Sialidase-1 (H671_1g2776), Cricetulus griseus

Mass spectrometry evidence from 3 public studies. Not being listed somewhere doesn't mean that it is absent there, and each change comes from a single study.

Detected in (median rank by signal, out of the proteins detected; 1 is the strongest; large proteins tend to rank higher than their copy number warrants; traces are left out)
• CHO-K1GS cells: #1800 of 4700 (1 study)
• CHO-K1 cells: #2400 of 5000 (2 studies, 2100 to 2700)

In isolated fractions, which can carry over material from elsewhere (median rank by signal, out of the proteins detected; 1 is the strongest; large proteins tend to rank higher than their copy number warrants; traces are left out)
• CHO cells, subcellular fractions pooled: #1200 of 4600 (1 study)

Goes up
• Chinese hamster ovary CHO-K1 cells; ArtB subunit (7.25 µg/ml, 4 h) vs buffer: 1.5x (n=4)